**tlpC, Methyl-accepting chemotaxis protein TlpC in Bacillus subtilis**

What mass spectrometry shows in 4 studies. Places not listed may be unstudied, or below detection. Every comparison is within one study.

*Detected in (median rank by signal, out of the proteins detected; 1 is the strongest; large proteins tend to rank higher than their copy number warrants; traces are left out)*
• pellicle biofilm	#630 of 2500 (1 study)
• cultured cells	#910 of 1700 (1 study)

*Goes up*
• transition phase vs late exponential phase, wild type — Bacillus subtilis 168 cells grown in LB — 1.7x (n=4)

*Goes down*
• 3% ethanol (60 min) vs untreated, in stressosome deletion strain — Bacillus subtilis PY79 cells with clean deletion of rsbRA-rsbS and all other stressosome components — quantified only in Deletion untreated (n=3)
• 20 h vs 8 h of biofilm growth — pellicle biofilm of Bacillus subtilis NCIB 3610 — 2.5x (n=3)
• 32 h vs 8 h of biofilm growth — pellicle biofilm of Bacillus subtilis NCIB 3610 — 2.7x (n=3)